**rplR – 50S ribosomal protein L18, Flavobacterium johnsoniae**

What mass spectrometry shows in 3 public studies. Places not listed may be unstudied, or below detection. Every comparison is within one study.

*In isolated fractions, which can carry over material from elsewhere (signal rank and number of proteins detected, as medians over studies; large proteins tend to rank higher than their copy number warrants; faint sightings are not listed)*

• cultured cells, membranes [rank 50 of 1600 (1 study)]
• cultured cells, 50S ribosomal subunits [rank 24 of 80 (1 study)]
• cultured cells, outer membrane [rank 190 of 1800 (1 study)]